## Tll1 (Metalloendopeptidase) in Rattus norvegicus

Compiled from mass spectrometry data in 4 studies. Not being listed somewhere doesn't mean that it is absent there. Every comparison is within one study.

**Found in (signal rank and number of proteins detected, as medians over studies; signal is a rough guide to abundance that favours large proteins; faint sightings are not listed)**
• neurointermediate lobe of pituitary: rank 460 of 7400 (2 studies, 460 to 470)
• INS-1E cells: rank 2100 of 6300 (2 studies, 1000 to 3200)

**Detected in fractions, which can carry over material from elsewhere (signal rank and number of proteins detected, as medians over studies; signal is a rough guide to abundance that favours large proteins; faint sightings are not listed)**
• INS-1E cells, nucleus: rank 1100 of 9300 (1 study)
• INS-1E cells, membranes: rank 2500 of 9300 (1 study)

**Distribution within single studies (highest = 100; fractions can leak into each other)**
• fractions of INS-1E cells: nucleus 100, membranes 23, whole 17, cytoplasm 3

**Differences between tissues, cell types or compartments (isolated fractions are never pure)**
• Rattus norvegicus INS-1E cells | cytoplasm vs total lysate | 8.1-fold lower (n=3)
• Rattus norvegicus INS-1E cells | nucleus vs total lysate | 5.6-fold higher (n=3)